# PPP2R5E Serine/threonine protein phosphatase 2A regulatory subunit in Gallus gallus

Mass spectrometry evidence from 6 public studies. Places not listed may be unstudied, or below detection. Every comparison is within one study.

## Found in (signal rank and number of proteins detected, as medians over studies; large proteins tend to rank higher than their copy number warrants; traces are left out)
  brain  no. 1100 of 6300 (1 study)
  DT40 cells  no. 1600 of 5100 (2 studies, 1400 to 1900)
  midbrain  no. 1800 of 5800 (1 study)
  chondrogenic micromass culture  no. 2400 of 5900 (1 study)

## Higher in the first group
  day 15 vs day 1 of chondrogenic culture [chondrogenic micromass cultures from chicken embryonic limb bud chondroprogenitor cells]: 1.5-fold (n=3)

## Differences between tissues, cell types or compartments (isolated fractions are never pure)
  migrasomes (collagen) vs cell body [Gallus gallus embryo cells]: 1.4-fold higher (n=3)